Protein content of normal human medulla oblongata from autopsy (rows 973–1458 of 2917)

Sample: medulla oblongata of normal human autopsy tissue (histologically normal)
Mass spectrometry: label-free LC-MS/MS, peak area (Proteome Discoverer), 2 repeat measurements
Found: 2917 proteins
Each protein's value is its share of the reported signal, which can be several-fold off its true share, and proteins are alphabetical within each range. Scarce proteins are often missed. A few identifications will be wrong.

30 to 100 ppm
gene name	accession	name
ABLIM1	O14639	Actin-binding LIM protein 1
ACADM	P11310	Medium-chain specific acyl-CoA dehydrogenase, mitochondrial
ACADSB	P45954	Short/branched chain specific acyl-CoA dehydrogenase, mitochondrial
ACAN	P16112	Aggrecan core protein
ACO1	P21399	Cytoplasmic aconitate hydratase
ACSL6	Q9UKU0	Long-chain-fatty-acid--CoA ligase 6
ACTN2	P35609	Alpha-actinin-2
ACTN3	Q08043	Alpha-actinin-3
ACY1	Q03154	Aminoacylase-1
ADAM10	O14672	Disintegrin and metalloproteinase domain-containing protein 10
ADAP1	O75689	Arf-GAP with dual PH domain-containing protein 1
ADHFE1	Q8IWW8	Hydroxyacid-oxoacid transhydrogenase, mitochondrial
ADISSP	Q9GZN8	Adipose-secreted signaling protein
ADPRS	Q9NX46	ADP-ribosylhydrolase ARH3
ADSS2	P30520	Adenylosuccinate synthetase isozyme 2
AFG3L2	Q9Y4W6	Mitochondrial inner membrane m-AAA protease component AFG3L2
AIMP2	Q13155	Aminoacyl tRNA synthase complex-interacting multifunctional protein 2
AKR1C4	P17516	Aldo-keto reductase family 1 member C4
AKR1D1	P51857	Aldo-keto reductase family 1 member D1
ANKFY1	Q9P2R3	Rabankyrin-5
ANP32B	Q92688	Acidic leucine-rich nuclear phosphoprotein 32 family member B
ANXA1	P04083	Annexin A1
AP1M1	Q9BXS5	AP-1 complex subunit mu-1
AP2M1	Q96CW1	AP-2 complex subunit mu
AP3M1	Q9Y2T2	AP-3 complex subunit mu-1
AP3M2	P53677	AP-3 complex subunit mu-2
AQP1	P29972	Aquaporin-1
ARHGAP1	Q07960	Rho GTPase-activating protein 1
ARHGDIB	P52566	Rho GDP-dissociation inhibitor 2
ARMT1	Q9H993	Damage-control phosphatase ARMT1
ARPC1A	Q92747	Actin-related protein 2/3 complex subunit 1A
ARPC2	O15144	Actin-related protein 2/3 complex subunit 2
ARPC3	O15145	Actin-related protein 2/3 complex subunit 3
ARPC5	O15511	Actin-related protein 2/3 complex subunit 5
ASPA	P45381	Aspartoacylase
ASPH	Q12797	Aspartyl/asparaginyl beta-hydroxylase
ASS1	P00966	Argininosuccinate synthase
ATP1B3	P54709	Sodium/potassium-transporting ATPase subunit beta-3
ATP5IF1	Q9UII2	ATPase inhibitor, mitochondrial
ATP5MK	Q96IX5	ATP synthase F(0) complex subunit k, mitochondrial
ATP6V1C1	P21283	V-type proton ATPase subunit C 1
B2M	P61769	Beta-2-microglobulin
BDH1	Q02338	D-beta-hydroxybutyrate dehydrogenase, mitochondrial
BSG	P35613	Basigin
CAB39L	Q9H9S4	Calcium-binding protein 39-like
CACYBP	Q9HB71	Calcyclin-binding protein
CADM2	Q8N3J6	Cell adhesion molecule 2
CADPS	Q9ULU8	Calcium-dependent secretion activator 1
CAPN2	P17655	Calpain-2 catalytic subunit
CASK	O14936	Peripheral plasma membrane protein CASK
CASKIN2	Q8WXE0	Caskin-2
CAST	P20810	Calpastatin
CAT	P04040	Catalase
CCT6B	Q92526	T-complex protein 1 subunit zeta-2
CDH20	Q9HBT6	Cadherin-20
CEND1	Q8N111	Cell cycle exit and neuronal differentiation protein 1
CHL1	O00533	Neural cell adhesion molecule L1-like protein
CHORDC1	Q9UHD1	Cysteine and histidine-rich domain-containing protein 1
CLASP2	O75122	CLIP-associating protein 2
CLTA	P09496	Clathrin light chain A
CMBL	Q96DG6	Carboxymethylenebutenolidase homolog
CNN2	Q99439	Calponin-2
CNN3	Q15417	Calponin-3
CNTN2	Q02246	Contactin-2
COPS2	P61201	COP9 signalosome complex subunit 2
COPS7A	Q9UBW8	COP9 signalosome complex subunit 7a
COQ3	Q9NZJ6	Ubiquinone biosynthesis O-methyltransferase, mitochondrial
CORO1A	P31146	Coronin-1A
CORO1C	Q9ULV4	Coronin-1C
COX6B1	P14854	Cytochrome c oxidase subunit 6B1
COX6C	P09669	Cytochrome c oxidase subunit 6C
CP	P00450	Ceruloplasmin
CPNE3	O75131	Copine-3
CPQ	Q9Y646	Carboxypeptidase Q
CRAT	P43155	Carnitine O-acetyltransferase
CRIP2	P52943	Cysteine-rich protein 2
CRK	P46108	Adapter molecule crk
CSNK2A1	P68400	Casein kinase II subunit alpha
CTBP1	Q13363	C-terminal-binding protein 1
CTNNA2	P26232	Catenin alpha-2
CTNNA3	Q9UI47	Catenin alpha-3
CYC1	P08574	Cytochrome c1, heme protein, mitochondrial
CYFIP1	Q7L576	Cytoplasmic FMR1-interacting protein 1
CYFIP2	Q96F07	Cytoplasmic FMR1-interacting protein 2
DBT	P11182	Lipoamide acyltransferase component of branched-chain alpha-keto acid dehydrogenase complex, mitochondrial
DCLK2	Q8N568	Serine/threonine-protein kinase DCLK2
DCTN3	O75935	Dynactin subunit 3
DDX1	Q92499	ATP-dependent RNA helicase DDX1
DDX17	Q92841	Probable ATP-dependent RNA helicase DDX17
DDX39B	Q13838	Spliceosome RNA helicase DDX39B
DDX3X	O00571	ATP-dependent RNA helicase DDX3X
DHX9	Q08211	ATP-dependent RNA helicase A
DIABLO	Q9NR28	Diablo IAP-binding mitochondrial protein
DNAJB2	P25686	DnaJ homolog subfamily B member 2
DNPH1	O43598	5-hydroxymethyl-dUMP N-hydrolase
DPP7	Q9UHL4	Dipeptidyl peptidase 2
DTD1	Q8TEA8	D-aminoacyl-tRNA deacylase 1
DUT	P33316	Deoxyuridine 5'-triphosphate nucleotidohydrolase, mitochondrial
DYNC1I2	Q13409	Cytoplasmic dynein 1 intermediate chain 2
DYNC1LI2	O43237	Cytoplasmic dynein 1 light intermediate chain 2
ECHDC1	Q9NTX5	Ethylmalonyl-CoA decarboxylase
EEA1	Q15075	Early endosome antigen 1
EFHD2	Q96C19	EF-hand domain-containing protein D2
EIF5	P55010	Eukaryotic translation initiation factor 5
EIF5A	P63241	Eukaryotic translation initiation factor 5A-1
EIF6	P56537	Eukaryotic translation initiation factor 6
ELAVL1	Q15717	ELAV-like protein 1
ELOB	Q15370	Elongin-B
ENTPD2	Q9Y5L3	Ectonucleoside triphosphate diphosphohydrolase 2
EPB41	P11171	Protein 4.1
EPHX2	P34913	Bifunctional epoxide hydrolase 2
EPN2	O95208	Epsin-2
EPRS1	P07814	Bifunctional glutamate/proline--tRNA ligase
ERLIN2	O94905	Erlin-2
ERP44	Q9BS26	Endoplasmic reticulum resident protein 44
ESYT1	Q9BSJ8	Extended synaptotagmin-1
FAHD1	Q6P587	Oxaloacetate tautomerase FAHD1, mitochondrial
FAHD2A	Q96GK7	Oxaloacetate tautomerase FAHD2A, mitochondrial
FAM162A	Q96A26	Protein FAM162A
FGA	P02671	Fibrinogen alpha chain
FKBP3	Q00688	Peptidyl-prolyl cis-trans isomerase FKBP3
FKBP4	Q02790	Peptidyl-prolyl cis-trans isomerase FKBP4
FN3KRP	Q9HA64	Ketosamine-3-kinase
FYN	P06241	Tyrosine-protein kinase Fyn
GALM	Q96C23	Galactose mutarotase
GAPDHS	O14556	Glyceraldehyde-3-phosphate dehydrogenase, testis-specific
GARS1	P41250	Glycine--tRNA ligase
GATD1	Q8NB37	Glutamine amidotransferase-like class 1 domain-containing protein 1
GCDH	Q92947	Glutaryl-CoA dehydrogenase, mitochondrial
GCLC	P48506	Glutamate--cysteine ligase catalytic subunit
GDAP1	Q8TB36	Ganglioside-induced differentiation-associated protein 1
GGCT	O75223	Gamma-glutamylcyclotransferase
GLS	O94925	Glutaminase kidney isoform, mitochondrial
GLS2	Q9UI32	Glutaminase liver isoform, mitochondrial
GMPPB	Q9Y5P6	Mannose-1-phosphate guanylyltransferase catalytic subunit beta
GMPR	P36959	GMP reductase 1
GMPR2	Q9P2T1	GMP reductase 2
GNA11	P29992	Guanine nucleotide-binding protein subunit alpha-11
GNG7	O60262	Guanine nucleotide-binding protein G(I)/G(S)/G(O) subunit gamma-7
GNS	P15586	N-acetylglucosamine-6-sulfatase
GPD2	P43304	Glycerol-3-phosphate dehydrogenase, mitochondrial
GPX1	P07203	Glutathione peroxidase 1
HCK	P08631	Tyrosine-protein kinase HCK
HDGF	P51858	Hepatoma-derived growth factor
HGS	O14964	Hepatocyte growth factor-regulated tyrosine kinase substrate
HINT2	Q9BX68	Adenosine 5'-monophosphoramidase HINT2
HINT3	Q9NQE9	Adenosine 5'-monophosphoramidase HINT3
HMGB2	P26583	High mobility group protein B2
HMGCL	P35914	Hydroxymethylglutaryl-CoA lyase, mitochondrial
HNMT	P50135	Histamine N-methyltransferase
HNRNPA0	Q13151	Heterogeneous nuclear ribonucleoprotein A0
HNRNPA3	P51991	Heterogeneous nuclear ribonucleoprotein A3
HNRNPF	P52597	Heterogeneous nuclear ribonucleoprotein F
HNRNPH1	P31943	Heterogeneous nuclear ribonucleoprotein H
HNRNPH2	P55795	Heterogeneous nuclear ribonucleoprotein H2
HNRNPH3	P31942	Heterogeneous nuclear ribonucleoprotein H3
HP	P00738	Haptoglobin
HP1BP3	Q5SSJ5	Heterochromatin protein 1-binding protein 3
HPCAL1	P37235	Hippocalcin-like protein 1
HPCAL4	Q9UM19	Hippocalcin-like protein 4
HPR	P00739	Haptoglobin-related protein
HSD17B4	P51659	Peroxisomal multifunctional enzyme type 2
HSD17B8	Q92506	(3R)-3-hydroxyacyl-CoA dehydrogenase
HYOU1	Q9Y4L1	Hypoxia up-regulated protein 1
ILF3	Q12906	Interleukin enhancer-binding factor 3
IMMT	Q16891	MICOS complex subunit MIC60
IQGAP1	P46940	Ras GTPase-activating-like protein IQGAP1
IQSEC1	Q6DN90	IQ motif and SEC7 domain-containing protein 1
ISOC2	Q96AB3	Isochorismatase domain-containing protein 2
ITM2C	Q9NQX7	Integral membrane protein 2C
ITPA	Q9BY32	Inosine triphosphate pyrophosphatase
IVD	P26440	Isovaleryl-CoA dehydrogenase, mitochondrial
KCTD16	Q68DU8	BTB/POZ domain-containing protein KCTD16
KHDRBS1	Q07666	KH domain-containing, RNA-binding, signal transduction-associated protein 1
KHSRP	Q92945	Far upstream element-binding protein 2
KLC1	Q07866	Kinesin light chain 1
KLC4	Q9NSK0	Kinesin light chain 4
KRAS	P01116	GTPase KRas
KTN1	Q86UP2	Kinectin
KYAT3	Q6YP21	Kynurenine--oxoglutarate transaminase 3
L3HYPDH	Q96EM0	Trans-3-hydroxy-L-proline dehydratase
LAMP1	P11279	Lysosome-associated membrane glycoprotein 1
LAMTOR1	Q6IAA8	Ragulator complex protein LAMTOR1
LAMTOR3	Q9UHA4	Ragulator complex protein LAMTOR3
LGALS3BP	Q08380	Galectin-3-binding protein
LIN7A	O14910	Protein lin-7 homolog A
LIN7C	Q9NUP9	Protein lin-7 homolog C
LLGL1	Q15334	Lethal(2) giant larvae protein homolog 1
LMNB2	Q03252	Lamin-B2
LRRC59	Q96AG4	Leucine-rich repeat-containing protein 59
LSAMP	Q13449	Limbic system-associated membrane protein
LSM2	Q9Y333	U6 snRNA-associated Sm-like protein LSm2
LYN	P07948	Tyrosine-protein kinase Lyn
LYPLA1	O75608	Acyl-protein thioesterase 1
LZIC	Q8WZA0	Protein LZIC
MACROH2A1	O75367	Core histone macro-H2A.1
MAPK10	P53779	Mitogen-activated protein kinase 10
MAPRE2	Q15555	Microtubule-associated protein RP/EB family member 2
MAT1A	Q00266	S-adenosylmethionine synthase isoform type-1
MATR3	P43243	Matrin-3
MICOS13	Q5XKP0	MICOS complex subunit MIC13
MLC1	Q15049	Membrane protein MLC1
MMUT	P22033	Methylmalonyl-CoA mutase, mitochondrial
MOCS2	O96033	Molybdopterin synthase sulfur carrier subunit
MT1H	P80294	Metallothionein-1H
MTHFD1	P11586	C-1-tetrahydrofolate synthase, cytoplasmic
MVP	Q14764	Major vault protein
MYH9	P35579	Myosin-9
MYL12A	P19105	Myosin regulatory light chain 12A
NANS	Q9NR45	N-acetylneuraminate-9-phosphate synthase
NARS1	O43776	Asparagine--tRNA ligase, cytoplasmic
NAXE	Q8NCW5	NAD(P)H-hydrate epimerase
NCKAP1	Q9Y2A7	Nck-associated protein 1
NDUFA11	Q86Y39	NADH dehydrogenase [ubiquinone] 1 alpha subcomplex subunit 11
NDUFA2	O43678	NADH dehydrogenase [ubiquinone] 1 alpha subcomplex subunit 2
NDUFB3	O43676	NADH dehydrogenase [ubiquinone] 1 beta subcomplex subunit 3
NDUFB4	O95168	NADH dehydrogenase [ubiquinone] 1 beta subcomplex subunit 4
NDUFB8	O95169	NADH dehydrogenase [ubiquinone] 1 beta subcomplex subunit 8, mitochondrial
NDUFS6	O75380	NADH dehydrogenase [ubiquinone] iron-sulfur protein 6, mitochondrial
NECTIN1	Q15223	Nectin-1
NEDD8	Q15843	Ubiquitin-like protein NEDD8
NHLRC2	Q8NBF2	NHL repeat-containing protein 2
NIT1	Q86X76	Deaminated glutathione amidase
NLGN2	Q8NFZ4	Neuroligin-2
NNT	Q13423	NAD(P) transhydrogenase, mitochondrial
NPM1	P06748	Nucleophosmin
NQO1	P15559	NAD(P)H dehydrogenase [quinone] 1
NRAS	P01111	GTPase NRas
NRXN2	Q9P2S2	Neurexin-2
NT5C2	P49902	Cytosolic purine 5'-nucleotidase
NT5E	P21589	5'-nucleotidase
NUDT5	Q9UKK9	ADP-sugar pyrophosphatase
OAT	P04181	Ornithine aminotransferase, mitochondrial
OPA1	O60313	Dynamin-like GTPase OPA1, mitochondrial
ORC5	O43913	Origin recognition complex subunit 5
OSTF1	Q92882	Osteoclast-stimulating factor 1
OXR1	Q8N573	Oxidation resistance protein 1
OXSR1	O95747	Serine/threonine-protein kinase OSR1
P2RX7	Q99572	P2X purinoceptor 7
PABPC1L2A	Q5JQF8	Polyadenylate-binding protein 1-like 2
PAIP1	Q9H074	Polyadenylate-binding protein-interacting protein 1
PAK1	Q13153	Serine/threonine-protein kinase PAK 1
PAK2	Q13177	Serine/threonine-protein kinase PAK 2
PAK3	O75914	Serine/threonine-protein kinase PAK 3
PALM	O75781	Paralemmin-1
PARP1	P09874	Poly [ADP-ribose] polymerase 1
PAXX	Q9BUH6	Protein PAXX
PCBP4	P57723	Poly(rC)-binding protein 4
PCCB	P05166	Propionyl-CoA carboxylase beta chain, mitochondrial
PCLO	Q9Y6V0	Protein piccolo
PCYOX1	Q9UHG3	Prenylcysteine oxidase 1
PDCD5	O14737	Programmed cell death protein 5
PDCD6	O75340	Programmed cell death protein 6
PDHA1	P08559	Pyruvate dehydrogenase E1 component subunit alpha, somatic form, mitochondrial
PDHX	O00330	Pyruvate dehydrogenase protein X component, mitochondrial
PENK	P01210	Proenkephalin-A
PFDN5	Q99471	Prefoldin subunit 5
PGM2	Q96G03	Phosphopentomutase
PGM3	O95394	Phosphoacetylglucosamine mutase
PGP	A6NDG6	Glycerol-3-phosphate phosphatase
PGRMC1	O00264	Membrane-associated progesterone receptor component 1
PHB2	Q99623	Prohibitin-2
PHPT1	Q9NRX4	14 kDa phosphohistidine phosphatase
PHYHD1	Q5SRE7	Phytanoyl-CoA dioxygenase domain-containing protein 1
PHYHIP	Q92561	Phytanoyl-CoA hydroxylase-interacting protein
PIN1	Q13526	Peptidyl-prolyl cis-trans isomerase NIMA-interacting 1
PITPNA	Q00169	Phosphatidylinositol transfer protein alpha isoform
PITPNB	P48739	Phosphatidylinositol transfer protein beta isoform
PLCD3	Q8N3E9	1-phosphatidylinositol 4,5-bisphosphate phosphodiesterase delta-3
PLIN3	O60664	Perilipin-3
PLS1	Q14651	Plastin-1
PLS3	P13797	Plastin-3
PNP	P00491	Purine nucleoside phosphorylase
PPA2	Q9H2U2	Inorganic pyrophosphatase 2, mitochondrial
PPIL1	Q9Y3C6	Peptidyl-prolyl cis-trans isomerase-like 1
PPIL3	Q9H2H8	Peptidyl-prolyl cis-trans isomerase-like 3
PPM1A	P35813	Protein phosphatase 1A
PPP2R2A	P63151	Serine/threonine-protein phosphatase 2A 55 kDa regulatory subunit B alpha isoform
PPP2R2D	Q66LE6	Serine/threonine-protein phosphatase 2A 55 kDa regulatory subunit B delta isoform
PPP3CB	P16298	Serine/threonine-protein phosphatase 2B catalytic subunit beta isoform
PPP5C	P53041	Serine/threonine-protein phosphatase 5
PRKAR1A	P10644	cAMP-dependent protein kinase type I-alpha regulatory subunit
PRKAR2A	P13861	cAMP-dependent protein kinase type II-alpha regulatory subunit
PRKAR2B	P31323	cAMP-dependent protein kinase type II-beta regulatory subunit
PRKCB	P05771	Protein kinase C beta type
PRKCG	P05129	Protein kinase C gamma type
PRKCSH	P14314	Glucosidase 2 subunit beta
PRMT5	O14744	Protein arginine N-methyltransferase 5
PRPSAP1	Q14558	Phosphoribosyl pyrophosphate synthase-associated protein 1
PRPSAP2	O60256	Phosphoribosyl pyrophosphate synthase-associated protein 2
PRRT2	Q7Z6L0	Proline-rich transmembrane protein 2
PRSS3	P35030	Trypsin-3
PRXL2A	Q9BRX8	Peroxiredoxin-like 2A
PSMA1	P25786	Proteasome subunit alpha type-1
PSMA2	P25787	Proteasome subunit alpha type-2
PSMA5	P28066	Proteasome subunit alpha type-5
PSMB1	P20618	Proteasome subunit beta type-1
PSMB5	P28074	Proteasome subunit beta type-5
PSMB6	P28072	Proteasome subunit beta type-6
PSMC3	P17980	26S proteasome regulatory subunit 6A
PSMD11	O00231	26S proteasome non-ATPase regulatory subunit 11
PSMD2	Q13200	26S proteasome non-ATPase regulatory subunit 2
PSMD3	O43242	26S proteasome non-ATPase regulatory subunit 3
PSMD4	P55036	26S proteasome non-ATPase regulatory subunit 4
PSME2	Q9UL46	Proteasome activator complex subunit 2
PTGR2	Q8N8N7	Prostaglandin reductase 2
QKI	Q96PU8	KH domain-containing RNA-binding protein QKI
RAB22A	Q9UL26	Ras-related protein Rab-22A
RAB31	Q13636	Ras-related protein Rab-31
RAD23B	P54727	UV excision repair protein RAD23 homolog B
RALA	P11233	Ras-related protein Ral-A
RCN2	Q14257	Reticulocalbin-2
REEP5	Q00765	Receptor expression-enhancing protein 5
RGN	Q15493	Regucalcin
RIDA	P52758	2-iminobutanoate/2-iminopropanoate deaminase
RNPEP	Q9H4A4	Aminopeptidase B
RPL10A	P62906	Large ribosomal subunit protein uL1
RPL15	P61313	Large ribosomal subunit protein eL15
RPL18	Q07020	Large ribosomal subunit protein eL18
RPL19	P84098	Large ribosomal subunit protein eL19
RPL21	P46778	Large ribosomal subunit protein eL21
RPL29	P47914	Large ribosomal subunit protein eL29
RPL3	P39023	Large ribosomal subunit protein uL3
RPL30	P62888	Large ribosomal subunit protein eL30
RPL31	P62899	Large ribosomal subunit protein eL31
RPL32	P62910	Large ribosomal subunit protein eL32
RPL35	P42766	Large ribosomal subunit protein uL29
RPL4	P36578	Large ribosomal subunit protein uL4
RPL6	Q02878	Large ribosomal subunit protein eL6
RPLP1	P05386	Large ribosomal subunit protein P1
RPN1	P04843	Dolichyl-diphosphooligosaccharide--protein glycosyltransferase subunit 1
RPS11	P62280	Small ribosomal subunit protein uS17
RPS12	P25398	Small ribosomal subunit protein eS12
RPS13	P62277	Small ribosomal subunit protein uS15
RPS14	P62263	Small ribosomal subunit protein uS11
RPS17	P08708	Small ribosomal subunit protein eS17
RPS18	P62269	Small ribosomal subunit protein uS13
RPS19	P39019	Small ribosomal subunit protein eS19
RPS20	P60866	Small ribosomal subunit protein uS10
RPS23	P62266	Small ribosomal subunit protein uS12
RPS3	P23396	Small ribosomal subunit protein uS3
RPS3A	P61247	Small ribosomal subunit protein eS1
RPS8	P62241	Small ribosomal subunit protein eS8
RPS9	P46781	Small ribosomal subunit protein uS4
RTCB	Q9Y3I0	RNA-splicing ligase RtcB homolog
RTRAF	Q9Y224	RNA transcription, translation and transport factor protein
RUVBL1	Q9Y265	RuvB-like 1
RUVBL2	Q9Y230	RuvB-like 2
SACM1L	Q9NTJ5	Phosphatidylinositol-3-phosphatase SAC1
SBDS	Q9Y3A5	Ribosome maturation protein SBDS
SCOC	Q9UIL1	Short coiled-coil protein
SEPTIN10	Q9P0V9	Septin-10
SEPTIN5	Q99719	Septin-5
SFXN1	Q9H9B4	Sideroflexin-1
SGTA	O43765	Small glutamine-rich tetratricopeptide repeat-containing protein alpha
SH3BGRL3	Q9H299	SH3 domain-binding glutamic acid-rich-like protein 3
SH3GL3	Q99963	Endophilin-A3
SHTN1	A0MZ66	Shootin-1
SIRPA	P78324	Tyrosine-protein phosphatase non-receptor type substrate 1
SLC12A5	Q9H2X9	Solute carrier family 12 member 5
SLC39A12	Q504Y0	Zinc transporter ZIP12
SMAP1	Q8IYB5	Stromal membrane-associated protein 1
SMS	P52788	Spermine synthase
SNAPIN	O95295	SNARE-associated protein Snapin
SND1	Q7KZF4	Staphylococcal nuclease domain-containing protein 1
SNRPB	P14678	Small nuclear ribonucleoprotein-associated proteins B and B'
SNTA1	Q13424	Alpha-1-syntrophin
SNTB1	Q13884	Beta-1-syntrophin
SNX1	Q13596	Sorting nexin-1
SNX2	O60749	Sorting nexin-2
SNX3	O60493	Sorting nexin-3
SNX5	Q9Y5X3	Sorting nexin-5
SORBS1	Q9BX66	Sorbin and SH3 domain-containing protein 1
SPARC	P09486	SPARC
SPAST	Q9UBP0	Spastin
SPR	P35270	Sepiapterin reductase
SRM	P19623	Spermidine synthase
SRP9	P49458	Signal recognition particle 9 kDa protein
STAT3	P40763	Signal transducer and activator of transcription 3
STRAP	Q9Y3F4	Serine-threonine kinase receptor-associated protein
SUCLG2	Q96I99	Succinate--CoA ligase [GDP-forming] subunit beta, mitochondrial
SUGT1	Q9Y2Z0	Protein SGT1 homolog
SURF4	O15260	Surfeit locus protein 4
TAGLN2	P37802	Transgelin-2
TARS1	P26639	Threonine--tRNA ligase 1, cytoplasmic
TFG	Q92734	Protein TFG
THOP1	P52888	Thimet oligopeptidase
TIMM9	Q9Y5J7	Mitochondrial import inner membrane translocase subunit Tim9
TLN2	Q9Y4G6	Talin-2
TMSB10	P63313	Thymosin beta-10
TNC	P24821	Tenascin
TOMM70	O94826	Mitochondrial import receptor subunit TOM70
TPD52L2	O43399	Tumor protein D54
TRAPPC4	Q9Y296	Trafficking protein particle complex subunit 4
TSC22D1	Q15714	TSC22 domain family protein 1
TSNAX	Q99598	Translin-associated protein X
TTC1	Q99614	Tetratricopeptide repeat protein 1
TTYH1	Q9H313	Protein tweety homolog 1
TWF1	Q12792	Twinfilin-1
TXNRD1	Q16881	Thioredoxin reductase 1, cytoplasmic
UBA3	Q8TBC4	NEDD8-activating enzyme E1 catalytic subunit
UBE2O	Q9C0C9	(E3-independent) E2 ubiquitin-conjugating enzyme
UFD1	Q92890	Ubiquitin recognition factor in ER-associated degradation protein 1
VAMP1	P23763	Vesicle-associated membrane protein 1
VBP1	P61758	Prefoldin subunit 3
VTA1	Q9NP79	Vacuolar protein sorting-associated protein VTA1 homolog
XRCC5	P13010	X-ray repair cross-complementing protein 5
XRCC6	P12956	X-ray repair cross-complementing protein 6
YARS1	P54577	Tyrosine--tRNA ligase, cytoplasmic

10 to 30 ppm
gene	protein id	protein
ACADVL	P49748	Very long-chain specific acyl-CoA dehydrogenase, mitochondrial
ACTR3B	Q9P1U1	Actin-related protein 3B
ADK	P55263	Adenosine kinase
AK4	P27144	Adenylate kinase 4, mitochondrial
AP3B2	Q13367	AP-3 complex subunit beta-2
APP	P05067	Amyloid-beta precursor protein
ARL8A	Q96BM9	ADP-ribosylation factor-like protein 8A
ARL8B	Q9NVJ2	ADP-ribosylation factor-like protein 8B
ASL	P04424	Argininosuccinate lyase
ATP5MF	P56134	ATP synthase F(0) complex subunit f, mitochondrial
ATP6V0D1	P61421	V-type proton ATPase subunit d 1
ATP6V1F	Q16864	V-type proton ATPase subunit F
BPGM	P07738	Bisphosphoglycerate mutase
C2orf88	Q9BSF0	Small membrane A-kinase anchor protein
CACNA2D1	P54289	Voltage-dependent calcium channel subunit alpha-2/delta-1
CACNA2D2	Q9NY47	Voltage-dependent calcium channel subunit alpha-2/delta-2
CHP1	Q99653	Calcineurin B homologous protein 1
CLASP1	Q7Z460	CLIP-associating protein 1
CLDN11	O75508	Claudin-11
CLYBL	Q8N0X4	Citramalyl-CoA lyase, mitochondrial
CNPY2	Q9Y2B0	Protein canopy homolog 2
CORO1B	Q9BR76	Coronin-1B
CTTN	Q14247	Src substrate cortactin
CUL1	Q13616	Cullin-1
CUL3	Q13618	Cullin-3
CUL5	Q93034	Cullin-5
CYB5R1	Q9UHQ9	NADH-cytochrome b5 reductase 1
DDX3Y	O15523	ATP-dependent RNA helicase DDX3Y
DDX5	P17844	Probable ATP-dependent RNA helicase DDX5
DNAJA1	P31689	DnaJ homolog subfamily A member 1
ECI2	O75521	Enoyl-CoA delta isomerase 2
EHD1	Q9H4M9	EH domain-containing protein 1
F3	P13726	Tissue factor
FCSK	Q8N0W3	L-fucose kinase
GMFB	P60983	Glia maturation factor beta
HARS1	P12081	Histidine--tRNA ligase, cytoplasmic
HDDC2	Q7Z4H3	5'-deoxynucleotidase HDDC2
HNRNPL	P14866	Heterogeneous nuclear ribonucleoprotein L
IDI1	Q13907	Isopentenyl-diphosphate Delta-isomerase 1
KDSR	Q06136	3-ketodihydrosphingosine reductase
LASP1	Q14847	LIM and SH3 domain protein 1
LRP1	Q07954	Prolow-density lipoprotein receptor-related protein 1
LYPLAL1	Q5VWZ2	Lysophospholipase-like protein 1
MARS1	P56192	Methionine--tRNA ligase, cytoplasmic
MRAS	O14807	Ras-related protein M-Ras
MYL9	P24844	Myosin regulatory light polypeptide 9
NACA	E9PAV3	Nascent polypeptide-associated complex subunit alpha, muscle-specific form
NDUFA9	Q16795	NADH dehydrogenase [ubiquinone] 1 alpha subcomplex subunit 9, mitochondrial
NES	P48681	Nestin
NIF3L1	Q9GZT8	NIF3-like protein 1
NOL3	O60936	Nucleolar protein 3
NT5DC1	Q5TFE4	5'-nucleotidase domain-containing protein 1
NTRK2	Q16620	BDNF/NT-3 growth factors receptor
PC	P11498	Pyruvate carboxylase, mitochondrial
PFDN6	O15212	Prefoldin subunit 6
PIK3C3	Q8NEB9	Phosphatidylinositol 3-kinase catalytic subunit type 3
PIR	O00625	Pirin
PPP3R1	P63098	Calcineurin subunit B type 1
PSMA6	P60900	Proteasome subunit alpha type-6
RAB6D	Q53S08	Ras-related protein Rab-6D
RABGGTA	Q92696	Geranylgeranyl transferase type-2 subunit alpha
RPL18A	Q02543	Large ribosomal subunit protein eL20
RPS27L	Q71UM5	Ribosomal protein eS27-like
SAMM50	Q9Y512	Sorting and assembly machinery component 50 homolog
SERPINB1	P30740	Leukocyte elastase inhibitor
SET	Q01105	Protein SET
SLC25A12	O75746	Electrogenic aspartate/glutamate antiporter SLC25A12, mitochondrial
SLC44A1	Q8WWI5	Choline transporter-like protein 1
SOD2	P04179	Superoxide dismutase [Mn], mitochondrial
SPG11	Q96JI7	Spatacsin
SSB	P05455	Lupus La protein
SYT1	P21579	Synaptotagmin-1
TIMM13	Q9Y5L4	Mitochondrial import inner membrane translocase subunit Tim13
TIMM8A	O60220	Mitochondrial import inner membrane translocase subunit Tim8 A
TMEM43	Q9BTV4	Transmembrane protein 43
TOLLIP	Q9H0E2	Toll-interacting protein
UFC1	Q9Y3C8	Ubiquitin-fold modifier-conjugating enzyme 1